## Rhodotorula toruloides RHTO_07066 – Succinate dehydrogenase assembly factor 2, mitochondrial

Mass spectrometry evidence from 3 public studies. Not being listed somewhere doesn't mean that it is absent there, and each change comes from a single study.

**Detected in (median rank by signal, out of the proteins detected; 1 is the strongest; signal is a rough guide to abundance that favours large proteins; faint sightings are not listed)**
cultured cells	rank 650 of 2600 (2 studies, 500 to 800)

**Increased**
adapted strain with 20 mmol/L H2O2 (171 h) vs parental strain without H2O2 (168 h), both in late stationary phase, in Rhodotorula toruloides cells grown on xylose in batch bioreactors: 1.6× (n=3)

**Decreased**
xylose vs glucose as sole carbon source, in Rhodotorula toruloides CBS 14 cells grown in batch bioreactor cultures under nitrogen limitation: 1.6× (n=3)
xylose vs glucose as carbon source, exponential phase, in Rhodotorula toruloides CCT 7815 cells grown in batch bioreactors in chemically defined mineral medium: 4.5× (n=2)